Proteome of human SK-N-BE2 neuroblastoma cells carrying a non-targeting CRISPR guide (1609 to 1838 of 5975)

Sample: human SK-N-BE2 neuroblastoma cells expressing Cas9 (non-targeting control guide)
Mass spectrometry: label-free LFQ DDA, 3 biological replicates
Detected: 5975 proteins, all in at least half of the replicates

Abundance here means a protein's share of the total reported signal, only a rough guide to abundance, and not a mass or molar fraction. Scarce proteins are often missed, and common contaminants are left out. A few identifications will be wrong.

CSNK2A2 [95 ppm]
MAPK1 [95 ppm]
MRPL45 [95 ppm]
CNDP2 [95 ppm]
IMP4 [95 ppm]
DHX38 [95 ppm]
USP9X [95 ppm]
GAA [95 ppm]
SLC1A5 [94 ppm]
PMVK [94 ppm]
FLII [94 ppm]
TRIP12 [94 ppm]
SCFD1 [94 ppm]
NHSL2 [94 ppm]
CPSF2 [94 ppm]
TIA1 [94 ppm]
NDUFA10 [93 ppm]
ISOC1 [93 ppm]
MOGS [93 ppm]
NIT2 [93 ppm]
MRPL15 [93 ppm]
CAMK2D [93 ppm]
GPHN [93 ppm]
PDS5B [93 ppm]
SMNDC1 [93 ppm]
TOMM20 [93 ppm]
L1CAM [93 ppm]
PRP4K [93 ppm]
COASY [93 ppm]
HSPA14 [93 ppm]
MAB21L1 [92 ppm]
BIN1 [92 ppm]
PIN1 [92 ppm]
BLTP3B [92 ppm]
MLLT11 [92 ppm]
RBM26 [92 ppm]
NUP188 [92 ppm]
AGK [92 ppm]
ATP13A1 [91 ppm]
SCAF8 [91 ppm]
EMG1 [91 ppm]
ZMPSTE24 [91 ppm]
SMARCAD1 [91 ppm]
PRKACB [91 ppm]
COX7A2 [91 ppm]
BOD1L1 [91 ppm]
FTO [91 ppm]
IVNS1ABP [90 ppm]
EIF2B2 [90 ppm]
CYC1 [90 ppm]
MAP4K4 [90 ppm]
MRPL13 [90 ppm]
EIF2B4 [90 ppm]
DIMT1 [90 ppm]
PPME1 [90 ppm]
P4HA1 [90 ppm]
PUS1 [90 ppm]
EIF2B1 [90 ppm]
OSBPL8 [90 ppm]
PNO1 [90 ppm]
CORO1B [89 ppm]
POLD1 [89 ppm]
CADM1 [89 ppm]
TKFC [89 ppm]
AK3 [89 ppm]
UCHL3 [89 ppm]
ESF1 [89 ppm]
LYPLA2 [89 ppm]
PHIP [89 ppm]
LSM14A [89 ppm]
ARHGEF2 [89 ppm]
CCDC86 [89 ppm]
ZC3HAV1 [89 ppm]
PDIA2 [89 ppm]
PPAT [88 ppm]
EPS15L1 [88 ppm]
UFC1 [88 ppm]
CARM1 [88 ppm]
PDLIM7 [88 ppm]
CTCF [88 ppm]
CWC15 [88 ppm]
DPM1 [88 ppm]
LAMTOR5 [88 ppm]
SLK [88 ppm]
AARSD1 [88 ppm]
MRPS9 [88 ppm]
UBQLN2 [88 ppm]
SH3GL1 [88 ppm]
PSME2 [88 ppm]
INF2 [87 ppm]
AFDN [87 ppm]
WIZ [87 ppm]
PEA15 [87 ppm]
ADGRL2 [87 ppm]
ALDH1B1 [87 ppm]
PPP2R1B [87 ppm]
MEX3D [87 ppm]
PTRH2 [87 ppm]
GIGYF2 [87 ppm]
FKBP8 [87 ppm]
CHCHD5 [87 ppm, detected in 2 of 3]
XPOT [87 ppm]
SUPV3L1 [86 ppm]
GORASP2 [86 ppm]
COPS6 [86 ppm]
ZW10 [86 ppm]
ILK [86 ppm]
TRMT1L [86 ppm]
CPD [86 ppm]
WDR75 [86 ppm]
NUP85 [86 ppm]
ILVBL [86 ppm]
POLR1E [86 ppm]
RTN3 [86 ppm]
WDR77 [85 ppm]
TRIP13 [85 ppm]
SOD2 [85 ppm]
NGDN [85 ppm]
ARL6IP5 [85 ppm]
PDCD10 [85 ppm]
NKRF [85 ppm]
PTCD3 [85 ppm]
GOLGB1 [85 ppm]
DDR2 [84 ppm]
GGH [84 ppm]
TACO1 [84 ppm]
DYNLRB1 [84 ppm]
PIN4 [84 ppm]
PGM3 [84 ppm]
FLAD1 [84 ppm]
ARRB1 [84 ppm]
NCLN [84 ppm]
NDUFV2 [84 ppm]
KIF20A [84 ppm]
ABCD3 [84 ppm]
PSMD9 [84 ppm]
ZRANB2 [84 ppm]
RBM22 [84 ppm]
CAMK4 [84 ppm]
UAP1 [84 ppm]
GTF2F2 [84 ppm]
GNAI3 [84 ppm]
DBNL [84 ppm]
CDK6 [83 ppm]
CTBP1 [83 ppm]
NCSTN [83 ppm]
SMARCA1 [83 ppm]
PPP6R3 [83 ppm]
TECR [83 ppm]
EIF4A2 [83 ppm]
GLYR1 [83 ppm]
GTPBP1 [83 ppm]
DCTPP1 [83 ppm]
PLXNB2 [83 ppm]
MRPS23 [83 ppm]
NUDCD1 [83 ppm]
TARS2 [83 ppm]
OSBP [82 ppm]
PPT1 [82 ppm]
PLIN2 [82 ppm]
NDUFA4 [82 ppm]
CHCHD2/CHCHD2P9 [82 ppm]
CHLSN [82 ppm]
TM9SF3 [82 ppm]
UNC5C [82 ppm]
SNCG [82 ppm]
THOC3 [82 ppm]
UROD [82 ppm]
FAF1 [82 ppm]
STAM [82 ppm]
COX6B1 [82 ppm]
ECI1 [82 ppm]
FAF2 [82 ppm]
GRWD1 [81 ppm]
MRPL16 [81 ppm]
METTL13 [81 ppm]
ADD1 [81 ppm]
ARMC6 [81 ppm]
BLVRA [81 ppm]
CD63 [81 ppm]
CTSC [81 ppm]
ZCCHC8 [81 ppm]
ANXA7 [81 ppm]
TMOD1 [81 ppm]
RRP7A [81 ppm]
MTOR [81 ppm]
MBD3 [81 ppm]
LSM8 [80 ppm]
PPP1R8 [80 ppm]
SEC16A [80 ppm]
MED1 [80 ppm]
GPX7 [80 ppm]
RBFOX2/RBFOX1 [80 ppm]
FIP1L1 [80 ppm]
CSNK1A1 [80 ppm]
KRR1 [80 ppm]
AMPD2 [80 ppm]
PXDN [80 ppm]
APP [80 ppm]
HSD17B11 [80 ppm]
LCP1 [80 ppm]
EPB41L3 [80 ppm]
PTPN1 [80 ppm]
ZMYM4 [80 ppm]
CLTB [80 ppm]
MRPL14 [80 ppm]
SKIC3 [80 ppm]
AHCYL1 [79 ppm]
EP400 [79 ppm]
ANKLE2 [79 ppm]
KDM3B [79 ppm]
KPNA4 [79 ppm]
NRAS [79 ppm]
NUBP2 [79 ppm]
GPATCH4 [79 ppm]
MAGED2 [79 ppm]
ANAPC7 [79 ppm]
CHD1 [79 ppm]
TIMM13 [79 ppm]
TRMT6 [79 ppm]
SCAMP1 [78 ppm]
RCL1 [78 ppm]
ABHD10 [78 ppm]
FKBP2 [78 ppm]
MORC2 [78 ppm]
SMARCB1 [78 ppm]
TWF2 [78 ppm]
NOP10 [78 ppm]
SBDS [78 ppm]
LMAN1 [78 ppm]